== PF3D7_0529800 Uncharacterized protein in Plasmodium falciparum ==

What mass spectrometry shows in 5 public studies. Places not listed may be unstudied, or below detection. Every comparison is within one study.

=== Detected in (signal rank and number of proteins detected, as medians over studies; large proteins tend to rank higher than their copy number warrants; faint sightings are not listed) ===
gametocytes — rank 1800 of 4300 (1 study)
cultured cells (Plasmodium falciparum with Homo sapiens) — rank 1600 of 2500 (1 study)
cultured cells — rank 2200 of 3800 (2 studies, 2100 to 2400)
asexual blood stage (Plasmodium falciparum with Homo sapiens) — rank 3000 of 5900 (1 study)

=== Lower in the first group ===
DPL deletion vs wild type, day 12 [Plasmodium falciparum IGP2 gametocytes in cultured human red blood cells]: 1.8× (n=4)

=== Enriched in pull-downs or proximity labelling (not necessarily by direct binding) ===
SPM3-BirA*-GFP pull-down vs parental control pull-down [streptavidin pull-downs from Plasmodium falciparum 3D7-iGP stage III gametocytes grown in human erythrocytes]: 2.9× (n=3)